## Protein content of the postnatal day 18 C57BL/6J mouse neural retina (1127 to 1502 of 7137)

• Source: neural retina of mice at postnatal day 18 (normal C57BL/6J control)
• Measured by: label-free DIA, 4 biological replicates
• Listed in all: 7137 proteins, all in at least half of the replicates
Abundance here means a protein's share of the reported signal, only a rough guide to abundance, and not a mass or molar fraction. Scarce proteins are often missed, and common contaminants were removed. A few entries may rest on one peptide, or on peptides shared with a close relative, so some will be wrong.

Uso1 (General vesicular transport factor p115): 70 ppm; Cltb (Clathrin light chain B): 70 ppm; Pcmtd2 (Protein-L-isoaspartate O-methyltransferase domain-containing protein 2): 70 ppm; Eif3c (Eukaryotic translation initiation factor 3 subunit C): 70 ppm; Aqp1 (Aquaporin-1): 70 ppm; Dgke (Diacylglycerol kinase epsilon): 70 ppm; Phpt1 (14 kDa phosphohistidine phosphatase): 70 ppm; Iars1 (Isoleucine--tRNA ligase, cytoplasmic): 70 ppm.
Spcs2 (Signal peptidase complex subunit 2): 70 ppm; Gtf2f2 (General transcription factor IIF subunit 2): 70 ppm; Lsm6 (U6 snRNA-associated Sm-like protein LSm6): 70 ppm; Acat2 (Acetyl-CoA acetyltransferase, cytosolic): 69 ppm; Negr1 (Neuronal growth regulator 1): 69 ppm; Cops6 (COP9 signalosome complex subunit 6): 69 ppm; Idh2 (Isocitrate dehydrogenase [NADP], mitochondrial): 69 ppm; Wars1 (Tryptophan--tRNA ligase, cytoplasmic): 69 ppm.
Stx12 (Syntaxin-12): 69 ppm; Khdrbs3 (KH domain-containing, RNA-binding, signal transduction-associated protein 3): 69 ppm; Cops5 (COP9 signalosome complex subunit 5): 69 ppm; Guca1b (Guanylyl cyclase-activating protein 2): 69 ppm; Gng2 (Guanine nucleotide-binding protein G(I)/G(S)/G(O) subunit gamma-2): 69 ppm; Shmt2 (Serine hydroxymethyltransferase, mitochondrial): 68 ppm; Tent4b (Terminal nucleotidyltransferase 4B): 68 ppm; Cryz (Quinone oxidoreductase): 68 ppm.
Ddx46 (Probable ATP-dependent RNA helicase DDX46): 68 ppm; Aldh5a1 (Succinate-semialdehyde dehydrogenase, mitochondrial): 68 ppm; Mapre2 (Microtubule-associated protein RP/EB family member 2): 68 ppm; Septin5 (Septin-5): 68 ppm; Sap18 (Histone deacetylase complex subunit SAP18): 68 ppm; Sh3bgrl3 (SH3 domain-binding glutamic acid-rich-like protein 3): 68 ppm; Maoa (Amine oxidase [flavin-containing] A): 68 ppm; Iars2 (Isoleucine--tRNA ligase, mitochondrial): 68 ppm.
Tom1l2 (TOM1-like protein 2): 68 ppm; Slmap (Sarcolemmal membrane-associated protein): 68 ppm; Stat5b (Signal transducer and activator of transcription 5B): 67 ppm; Tsnax (Translin-associated protein X): 67 ppm; Dusp3 (Dual specificity protein phosphatase 3): 67 ppm; Lzic (Protein LZIC): 67 ppm; Apobec2 (C->U-editing enzyme APOBEC-2): 67 ppm; Wdr77 (Methylosome protein WDR77): 67 ppm.
Caprin1 (Caprin-1): 67 ppm; Snrnp40 (U5 small nuclear ribonucleoprotein 40 kDa protein): 67 ppm; Otx2 (Homeobox protein OTX2): 67 ppm; Ank3 (Ankyrin-3): 67 ppm; Eif1ax (Eukaryotic translation initiation factor 1A, X-chromosomal): 67 ppm; Lyz2 (Lysozyme C-2): 67 ppm; Eif2s2 (Eukaryotic translation initiation factor 2 subunit 2): 67 ppm; Rdx (Radixin): 67 ppm.
Ptpa (Serine/threonine-protein phosphatase 2A activator): 66 ppm; Atxn10 (Ataxin-10): 66 ppm; Gdpd1 (Lysophospholipase D GDPD1): 66 ppm; Phip (PH-interacting protein): 66 ppm; Pik3c3 (Phosphatidylinositol 3-kinase catalytic subunit type 3): 66 ppm; Ppm1h (Protein phosphatase 1H): 66 ppm; Psmd1 (26S proteasome non-ATPase regulatory subunit 1): 66 ppm; Akr7a2 (Aflatoxin B1 aldehyde reductase member 2): 66 ppm.
Appl1 (DCC-interacting protein 13-alpha): 66 ppm; Usp39 (Ubiquitin carboxyl-terminal hydrolase 39): 66 ppm; Acadvl (Very long-chain specific acyl-CoA dehydrogenase, mitochondrial): 65 ppm; Rph3a (Rabphilin-3A): 65 ppm; Trnt1 (CCA tRNA nucleotidyltransferase 1, mitochondrial): 65 ppm; Atic (Bifunctional purine biosynthesis protein ATIC): 65 ppm; Plpp3 (Phospholipid phosphatase 3): 65 ppm; Jagn1 (Protein jagunal homolog 1): 65 ppm.
Palm (Paralemmin-1): 65 ppm; Pin1 (Peptidyl-prolyl cis-trans isomerase NIMA-interacting 1): 65 ppm; Vps26a (Vacuolar protein sorting-associated protein 26A): 65 ppm; Srrt (Serrate RNA effector molecule homolog): 65 ppm; Eif3e (Eukaryotic translation initiation factor 3 subunit E): 64 ppm; Cul4b (Cullin-4B): 64 ppm; Tmx2 (Thioredoxin-related transmembrane protein 2): 64 ppm; Lsm4 (U6 snRNA-associated Sm-like protein LSm4): 64 ppm.
Hsd17b4 (Peroxisomal multifunctional enzyme type 2): 64 ppm; Slc8a1 (Sodium/calcium exchanger 1): 64 ppm; Prom1 (Prominin-1): 64 ppm; Usp14 (Ubiquitin carboxyl-terminal hydrolase 14): 64 ppm; Dpy30 (Protein dpy-30 homolog): 64 ppm; Ube2i (SUMO-conjugating enzyme UBC9): 64 ppm; Cdc42ep4 (Cdc42 effector protein 4): 64 ppm; Unc119b (Protein unc-119 homolog B): 64 ppm.
Hcfc2 (Host cell factor 2): 63 ppm; Kpna3 (Importin subunit alpha-4): 63 ppm; Nucb1 (Nucleobindin-1): 63 ppm; Wdr7 (WD repeat-containing protein 7): 63 ppm; Rida (2-iminobutanoate/2-iminopropanoate deaminase): 63 ppm; Ssr1 (Translocon-associated protein subunit alpha): 63 ppm; Eif3l (Eukaryotic translation initiation factor 3 subunit L): 63 ppm; Cplx2 (Complexin-2): 63 ppm.
Ak3 (GTP:AMP phosphotransferase AK3, mitochondrial): 63 ppm; Por (NADPH--cytochrome P450 reductase): 63 ppm; Upf1 (Regulator of nonsense transcripts 1): 63 ppm; Ddx42 (ATP-dependent RNA helicase DDX42): 63 ppm; Pld3 (5'-3' exonuclease PLD3): 63 ppm; Gad1 (Glutamate decarboxylase 1): 63 ppm; Actr3 (Actin-related protein 3): 62 ppm; Cacna2d2 (Voltage-dependent calcium channel subunit alpha-2/delta-2): 62 ppm.
Eif2s3x (Eukaryotic translation initiation factor 2 subunit 3, X-linked): 62 ppm; Cul5 (Cullin-5): 62 ppm; Nceh1 (Neutral cholesterol ester hydrolase 1): 62 ppm; Wdr37 (WD repeat-containing protein 37): 62 ppm; Prkcb (Protein kinase C beta type): 62 ppm; Elavl3 (ELAV-like protein 3): 62 ppm; Irak4 (Interleukin-1 receptor-associated kinase 4): 62 ppm; Fabp3 (Fatty acid-binding protein, heart): 62 ppm.
Ssr4 (Translocon-associated protein subunit delta): 62 ppm; Phyhipl (Phytanoyl-CoA hydroxylase-interacting protein-like): 62 ppm; Pdcd6ip (Programmed cell death 6-interacting protein): 62 ppm; Cds2 (Phosphatidate cytidylyltransferase 2): 61 ppm; Aifm1 (Apoptosis-inducing factor 1, mitochondrial): 61 ppm; Cpt1a (Carnitine O-palmitoyltransferase 1, liver isoform): 61 ppm; Rimoc1 (RAB7A-interacting MON1-CCZ1 complex subunit 1): 61 ppm; Apmap (Adipocyte plasma membrane-associated protein): 61 ppm.
Nudt3 (Diphosphoinositol polyphosphate phosphohydrolase 1): 61 ppm; Ndufa7 (NADH dehydrogenase [ubiquinone] 1 alpha subcomplex subunit 7): 61 ppm; Rab11fip1 (Rab11 family-interacting protein 1): 61 ppm; Aldh7a1 (Alpha-aminoadipic semialdehyde dehydrogenase): 61 ppm; Mpc2 (Mitochondrial pyruvate carrier 2): 61 ppm; Inpp1 (Inositol polyphosphate 1-phosphatase): 61 ppm; Ube2v1 (Ubiquitin-conjugating enzyme E2 variant 1): 61 ppm; Bcas2 (Pre-mRNA-splicing factor SPF27): 61 ppm.
Tsg101 (Tumor susceptibility gene 101 protein): 61 ppm; Skic8 (Superkiller complex protein 8): 60 ppm; Lrpprc (Leucine-rich PPR motif-containing protein, mitochondrial): 60 ppm; Lyar (Cell growth-regulating nucleolar protein): 60 ppm; Ppp2r5e (Serine/threonine-protein phosphatase 2A 56 kDa regulatory subunit epsilon isoform): 60 ppm; Sf3a2 (Splicing factor 3A subunit 2): 60 ppm; Blvra (Biliverdin reductase A): 60 ppm; Hars1 (Histidine--tRNA ligase, cytoplasmic): 60 ppm.
Mars1 (Methionine--tRNA ligase, cytoplasmic): 60 ppm; Mxra7 (Matrix-remodeling-associated protein 7): 60 ppm; Scp2 (Sterol carrier protein 2): 60 ppm; Comt (Catechol O-methyltransferase): 60 ppm; Mogs (Mannosyl-oligosaccharide glucosidase): 60 ppm; Tppp (Tubulin polymerization-promoting protein): 59 ppm; Nadk2 (NAD kinase 2, mitochondrial): 59 ppm; Fahd2a (Oxaloacetate tautomerase Fahd2a, mitochondrial): 59 ppm.
Cul4a (Cullin-4A): 59 ppm; Gatd3 (Glutamine amidotransferase-like class 1 domain-containing protein 3, mitochondrial): 59 ppm; Rangap1 (Ran GTPase-activating protein 1): 59 ppm; Atox1 (Copper transport protein ATOX1): 59 ppm; Prkar2b (cAMP-dependent protein kinase type II-beta regulatory subunit): 59 ppm; Tmem65 (Transmembrane protein 65): 59 ppm; Tuba8 (Tubulin alpha-8 chain): 59 ppm; Rars1 (Arginine--tRNA ligase, cytoplasmic): 59 ppm.
Nmral1 (NmrA-like family domain-containing protein 1): 59 ppm; Uba3 (NEDD8-activating enzyme E1 catalytic subunit): 59 ppm; Gprin1 (G protein-regulated inducer of neurite outgrowth 1): 58 ppm; Pfdn5 (Prefoldin subunit 5): 58 ppm; Epm2aip1 (EPM2A-interacting protein 1): 58 ppm; Pdcd5 (Programmed cell death protein 5): 58 ppm; Selenoh (Selenoprotein H): 58 ppm; Lars1 (Leucine--tRNA ligase, cytoplasmic): 58 ppm.
Actr3b (Actin-related protein 3B): 58 ppm; Chmp2a (Charged multivesicular body protein 2a): 58 ppm; Sarm1 (NAD(+) hydrolase SARM1): 58 ppm; Cd200 (OX-2 membrane glycoprotein): 58 ppm; Wdr82 (WD repeat-containing protein 82): 58 ppm; Ccs (Copper chaperone for superoxide dismutase): 58 ppm; Serbp1 (SERPINE1 mRNA-binding protein 1): 58 ppm; Rbbp4 (Histone-binding protein RBBP4): 58 ppm.
Mat2a (S-adenosylmethionine synthase isoform type-2): 58 ppm; Mpst (3-mercaptopyruvate sulfurtransferase): 58 ppm; Ppp1ca (Serine/threonine-protein phosphatase PP1-alpha catalytic subunit): 57 ppm; Xpo5 (Exportin-5): 57 ppm; Esrrb (Steroid hormone receptor ERR2): 57 ppm; Eif3d (Eukaryotic translation initiation factor 3 subunit D): 57 ppm; Septin2 (Septin-2): 57 ppm; Usp7 (Ubiquitin carboxyl-terminal hydrolase 7): 57 ppm.
Fabp5 (Fatty acid-binding protein 5): 57 ppm; Naxd (ATP-dependent (S)-NAD(P)H-hydrate dehydratase): 57 ppm; Slc27a4 (Long-chain fatty acid transport protein 4): 57 ppm; Etf1 (Eukaryotic peptide chain release factor subunit 1): 57 ppm; Csnk2a2 (Casein kinase II subunit alpha'): 57 ppm; Cpsf7 (Cleavage and polyadenylation specificity factor subunit 7): 57 ppm; Ephx2 (Bifunctional epoxide hydrolase 2): 56 ppm; Tapt1 (Transmembrane anterior posterior transformation protein 1): 56 ppm.
Gaa (Lysosomal alpha-glucosidase): 56 ppm; Prpsap2 (Phosphoribosyl pyrophosphate synthase-associated protein 2): 56 ppm; Hpcal4 (Hippocalcin-like protein 4): 56 ppm; Ppil1 (Peptidyl-prolyl cis-trans isomerase-like 1): 56 ppm; Ncbp1 (Nuclear cap-binding protein subunit 1): 56 ppm; Cstb (Cystatin-B): 56 ppm; Pitpnm3 (Membrane-associated phosphatidylinositol transfer protein 3): 56 ppm; Ppp3r1 (Calcineurin subunit B type 1): 56 ppm.
Dnajc6 (Auxilin): 56 ppm; Hgs (Hepatocyte growth factor-regulated tyrosine kinase substrate): 55 ppm; Ndufa6 (NADH dehydrogenase [ubiquinone] 1 alpha subcomplex subunit 6): 55 ppm; Nup93 (Nuclear pore complex protein Nup93): 55 ppm; Kiaa0513 (Uncharacterized protein KIAA0513): 55 ppm; Ppp2r5c (Serine/threonine-protein phosphatase 2A 56 kDa regulatory subunit gamma isoform): 55 ppm; Cacybp (Calcyclin-binding protein): 55 ppm; Asl (Argininosuccinate lyase): 55 ppm.
Stxbp5 (Syntaxin-binding protein 5): 55 ppm; Nrcam (Neuronal cell adhesion molecule): 55 ppm; Timm44 (Mitochondrial import inner membrane translocase subunit TIM44): 55 ppm; Ndufa5 (NADH dehydrogenase [ubiquinone] 1 alpha subcomplex subunit 5): 55 ppm; Rbm25 (RNA-binding protein 25): 55 ppm; Suclg1 (Succinate--CoA ligase [ADP/GDP-forming] subunit alpha, mitochondrial): 55 ppm; Nit2 (Omega-amidase NIT2): 55 ppm; Ddx19a (ATP-dependent RNA helicase DDX19A): 55 ppm.
Dlg1 (Disks large homolog 1): 55 ppm; Tusc3 (Dolichyl-diphosphooligosaccharide--protein glycosyltransferase subunit TUSC3): 55 ppm; Rbm10 (RNA-binding protein 10): 55 ppm; Pik3ap1 (Phosphoinositide 3-kinase adapter protein 1): 55 ppm; Pak1 (Serine/threonine-protein kinase PAK 1): 54 ppm; Igsf8 (Immunoglobulin superfamily member 8): 54 ppm; Timm13 (Mitochondrial import inner membrane translocase subunit Tim13): 54 ppm; Hmgn5 (High mobility group nucleosome-binding domain-containing protein 5): 54 ppm.
Ubxn4 (UBX domain-containing protein 4): 54 ppm; Coro1b (Coronin-1B): 54 ppm; Ace (Angiotensin-converting enzyme): 54 ppm; Rpl30 (Large ribosomal subunit protein eL30): 54 ppm; Supt16h (FACT complex subunit SPT16): 54 ppm; Nectin1 (Nectin-1): 54 ppm; Srrm2 (Serine/arginine repetitive matrix protein 2): 54 ppm; Isoc1 (Isochorismatase domain-containing protein 1): 54 ppm.
Eci1 (Enoyl-CoA delta isomerase 1, mitochondrial): 54 ppm; Rad21 (Double-strand-break repair protein rad21 homolog): 54 ppm; Ptges2 (Prostaglandin E synthase 2): 54 ppm; Txnrd1 (Thioredoxin reductase 1, cytoplasmic): 54 ppm; Faim (Fas apoptotic inhibitory molecule 1): 53 ppm; Gfap (Glial fibrillary acidic protein): 53 ppm; Sri (Sorcin): 53 ppm; Map1lc3b (Microtubule-associated protein 1 light chain 3 beta): 53 ppm.
Bzw1 (eIF5-mimic protein 2): 53 ppm; Drg2 (Developmentally-regulated GTP-binding protein 2): 53 ppm; Ppm1e (Protein phosphatase 1E): 53 ppm; Ddx3y (ATP-dependent RNA helicase DDX3Y): 53 ppm; Adsl (Adenylosuccinate lyase): 53 ppm; Hadh (Hydroxyacyl-coenzyme A dehydrogenase, mitochondrial): 53 ppm; Tpd52l2 (Tumor protein D54): 53 ppm; Naga (Alpha-N-acetylgalactosaminidase): 53 ppm.
Myh14 (Myosin-14): 53 ppm; Atp8a2 (Phospholipid-transporting ATPase IB): 53 ppm; Sec14l2 (SEC14-like protein 2): 53 ppm; Ubtf (Nucleolar transcription factor 1): 53 ppm; Syngr3 (Synaptogyrin-3): 53 ppm; Eif3i (Eukaryotic translation initiation factor 3 subunit I): 52 ppm; Bag6 (Large proline-rich protein BAG6): 52 ppm; Zfr (Zinc finger RNA-binding protein): 52 ppm.
Rps6ka5 (Ribosomal protein S6 kinase alpha-5): 52 ppm; Klc1 (Kinesin light chain 1): 52 ppm; Slc4a7 (Sodium bicarbonate cotransporter 3): 52 ppm; Ago1 (Protein argonaute-1): 52 ppm; Slc27a1 (Long-chain fatty acid transport protein 1): 52 ppm; Npl (N-acetylneuraminate lyase): 52 ppm; Brd3 (Bromodomain-containing protein 3): 52 ppm; Elavl4 (ELAV-like protein 4): 52 ppm.
Tagln2 (Transgelin-2): 52 ppm; Cab39 (Calcium-binding protein 39): 52 ppm; Kcnb1 (Potassium voltage-gated channel subfamily B member 1): 52 ppm; Gsk3b (Glycogen synthase kinase-3 beta): 52 ppm; Uqcr11 (Cytochrome b-c1 complex subunit 10): 52 ppm; Snx1 (Sorting nexin-1): 52 ppm; Casz1 (Zinc finger protein castor homolog 1): 51 ppm; Copz1 (Coatomer subunit zeta-1): 51 ppm.
Supt5h (Transcription elongation factor SPT5): 51 ppm; Pdhx (Pyruvate dehydrogenase protein X component, mitochondrial): 51 ppm; Acadsb (Short/branched chain specific acyl-CoA dehydrogenase, mitochondrial): 51 ppm; Decr1 (2,4-dienoyl-CoA reductase [(3E)-enoyl-CoA-producing], mitochondrial): 51 ppm; Ap3m2 (AP-3 complex subunit mu-2): 51 ppm; Arrdc1 (Arrestin domain-containing protein 1): 51 ppm; Slit2 (Slit homolog 2 protein): 51 ppm; Ccdc120 (Coiled-coil domain-containing protein 120): 51 ppm.
Tpr (Nucleoprotein TPR): 51 ppm; Kpna2 (Importin subunit alpha-1): 51 ppm; Pls3 (Plastin-3): 51 ppm; Eif3k (Eukaryotic translation initiation factor 3 subunit K): 50 ppm; Cpne6 (Copine-6): 50 ppm; Nomo1 (BOS complex subunit NOMO1): 50 ppm; Mdp1 (Magnesium-dependent phosphatase 1): 50 ppm; Aldh6a1 (Methylmalonate-semialdehyde/malonate-semialdehyde dehydrogenase [acylating], mitochondrial): 50 ppm.
Strap (Serine-threonine kinase receptor-associated protein): 50 ppm; Smarca1 (SWI/SNF-related matrix-associated actin-dependent regulator of chromatin subfamily A member 1): 50 ppm; Metap2 (Methionine aminopeptidase 2): 50 ppm; Prpf6 (Pre-mRNA-processing factor 6): 50 ppm; Ndufa1 (NADH dehydrogenase [ubiquinone] 1 alpha subcomplex subunit 1): 50 ppm; Mpp4 (MAGUK p55 subfamily member 4): 50 ppm; Polr2a (DNA-directed RNA polymerase II subunit RPB1): 50 ppm; Camk2g (Calcium/calmodulin-dependent protein kinase type II subunit gamma): 50 ppm.
Mef2d (Myocyte-specific enhancer factor 2D): 50 ppm; Sntb1 (Beta-1-syntrophin): 50 ppm; Asah1 (Acid ceramidase): 49 ppm; Sugt1 (Protein SGT1 homolog): 49 ppm; Ndufs5 (NADH dehydrogenase [ubiquinone] iron-sulfur protein 5): 49 ppm; Rpl37a (Large ribosomal subunit protein eL43): 49 ppm; Ik (Protein Red): 49 ppm; Ensa (Alpha-endosulfine): 49 ppm.
Ctnnbl1 (Beta-catenin-like protein 1): 49 ppm; Mtrex (Exosome RNA helicase MTR4): 49 ppm; Vcl (Vinculin): 49 ppm; Cd2bp2 (CD2 antigen cytoplasmic tail-binding protein 2): 49 ppm; Nt5c (5'(3')-deoxyribonucleotidase, cytosolic type): 49 ppm; Sf3b4 (Splicing factor 3B subunit 4): 49 ppm; Ahsa1 (Activator of 90 kDa heat shock protein ATPase homolog 1): 49 ppm; Ptpn11 (Tyrosine-protein phosphatase non-receptor type 11): 49 ppm.
Tmed9 (Transmembrane emp24 domain-containing protein 9): 49 ppm; Mta3 (Metastasis-associated protein MTA3): 49 ppm; Tln1 (Talin-1): 49 ppm; Usp9x (Ubiquitin carboxyl-terminal hydrolase 9X): 49 ppm; Cygb (Cytoglobin): 49 ppm; Hdac2 (Histone deacetylase 2): 49 ppm; Ktn1 (Kinectin): 49 ppm; Huwe1 (E3 ubiquitin-protein ligase HUWE1): 49 ppm.
Strbp (Spermatid perinuclear RNA-binding protein): 49 ppm; Tmem33 (Transmembrane protein 33): 49 ppm; Srrm1 (Serine/arginine repetitive matrix protein 1): 49 ppm; Nt5e (5'-nucleotidase): 49 ppm; Arrb1 (Beta-arrestin-1): 49 ppm; Fkbp2 (Peptidyl-prolyl cis-trans isomerase FKBP2): 49 ppm; Hsph1 (Heat shock protein 105 kDa): 49 ppm; Pgp (Glycerol-3-phosphate phosphatase): 49 ppm.
Gnpda2 (Glucosamine-6-phosphate deaminase 2): 49 ppm; Smarca5 (SWI/SNF-related matrix-associated actin-dependent regulator of chromatin subfamily A member 5): 49 ppm; Me2 (NAD-dependent malic enzyme, mitochondrial): 49 ppm; Uqcrq (Cytochrome b-c1 complex subunit 8): 48 ppm; Atp5f1e (ATP synthase F(1) complex subunit epsilon, mitochondrial): 48 ppm; Clpp (ATP-dependent Clp protease proteolytic subunit, mitochondrial): 48 ppm; Psme3 (Proteasome activator complex subunit 3): 48 ppm; Bzw2 (eIF5-mimic protein 1): 48 ppm.
Trappc3 (Trafficking protein particle complex subunit 3): 48 ppm; Mthfd1 (C-1-tetrahydrofolate synthase, cytoplasmic): 48 ppm; Cd47 (Leukocyte surface antigen CD47): 48 ppm; Rab5c (Ras-related protein Rab-5C): 48 ppm; Cask (Peripheral plasma membrane protein CASK): 48 ppm; Pgm2 (Phosphopentomutase): 48 ppm; Tln2 (Talin-2): 48 ppm; Ppp2r2d (Serine/threonine-protein phosphatase 2A 55 kDa regulatory subunit B delta isoform): 48 ppm.
Tdrd7 (Tudor domain-containing protein 7): 47 ppm; Myo1b (Unconventional myosin-Ib): 47 ppm; Gnpda1 (Glucosamine-6-phosphate deaminase 1): 47 ppm; Map1s (Microtubule-associated protein 1S): 47 ppm; Ctsb (Cathepsin B): 47 ppm; Ube2k (Ubiquitin-conjugating enzyme E2 K): 47 ppm; Dpp6 (A-type potassium channel modulatory protein DPP6): 47 ppm; Gtf2f1 (General transcription factor IIF subunit 1): 47 ppm.
Acyp2 (Acylphosphatase-2): 47 ppm; Npepl1 (Probable aminopeptidase NPEPL1): 47 ppm; Scrn2 (Secernin-2): 47 ppm; Pcyox1 (Prenylcysteine oxidase 1): 47 ppm; Lpgat1 (Acyl-CoA:lysophosphatidylglycerol acyltransferase 1): 47 ppm; Gyg1 (Glycogenin-1): 47 ppm; Atp6ap1 (V-type proton ATPase subunit S1): 47 ppm; Gnl1 (Guanine nucleotide-binding protein-like 1): 47 ppm.
Pgam5 (Serine/threonine-protein phosphatase PGAM5, mitochondrial): 47 ppm; Lrp1 (Prolow-density lipoprotein receptor-related protein 1): 47 ppm; Eif4g2 (Eukaryotic translation initiation factor 4 gamma 2): 47 ppm; Mybbp1a (Myb-binding protein 1A): 47 ppm; Txndc12 (Thioredoxin domain-containing protein 12): 47 ppm; Flna (Filamin-A): 47 ppm; Sfxn1 (Sideroflexin-1): 46 ppm; Rab5b (Ras-related protein Rab-5B): 46 ppm.
Fam120c (Constitutive coactivator of PPAR-gamma-like protein 2): 46 ppm; Glmn (Glomulin): 46 ppm; Map2k6 (Dual specificity mitogen-activated protein kinase kinase 6): 46 ppm; Ranbp3 (Ran-binding protein 3): 46 ppm; Snap47 (Synaptosomal-associated protein 47): 46 ppm; Ttll12 (Tubulin--tyrosine ligase-like protein 12): 46 ppm; Dkc1 (H/ACA ribonucleoprotein complex subunit DKC1): 46 ppm; Sirpa (Tyrosine-protein phosphatase non-receptor type substrate 1): 46 ppm.
Pin4 (Peptidyl-prolyl cis-trans isomerase NIMA-interacting 4): 46 ppm; Itgb1 (Integrin beta-1): 46 ppm; Sacm1l (Phosphatidylinositol-3-phosphatase SAC1): 46 ppm; Bclaf1 (Bcl-2-associated transcription factor 1): 46 ppm; Nasp (Nuclear autoantigenic sperm protein): 46 ppm; Lrrc47 (Leucine-rich repeat-containing protein 47): 46 ppm; Rbfox2 (RNA binding protein fox-1 homolog 2): 46 ppm; Eif3j1 (Eukaryotic translation initiation factor 3 subunit J-A): 46 ppm.
Synpr (Synaptoporin): 46 ppm; Acsl1 (Long-chain-fatty-acid--CoA ligase 1): 46 ppm; Tmx3 (Protein disulfide-isomerase TMX3): 46 ppm; Cage1 (Cancer-associated gene 1 protein homolog): 46 ppm; Nmt1 (Glycylpeptide N-tetradecanoyltransferase 1): 46 ppm; Nefm (Neurofilament medium polypeptide): 46 ppm; Pgm3 (Phosphoacetylglucosamine mutase): 46 ppm; Dbnl (Drebrin-like protein): 46 ppm.